Malate dehydrogenase (V5H8F2) in Ixodes ricinus

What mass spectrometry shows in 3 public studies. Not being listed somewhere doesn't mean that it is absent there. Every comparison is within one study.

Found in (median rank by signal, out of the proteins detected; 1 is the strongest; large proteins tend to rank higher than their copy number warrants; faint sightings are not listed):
- midgut [no. 510 of 930 (2 studies, 380 to 640)]

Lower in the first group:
- midgut of Ixodes ricinus nymphs; fully fed vs unfed: quantified only in unfed (n=3)
- midgut of adult female Ixodes ricinus ticks; 5 days of feeding vs unfed: quantified only in Unfed (n=3)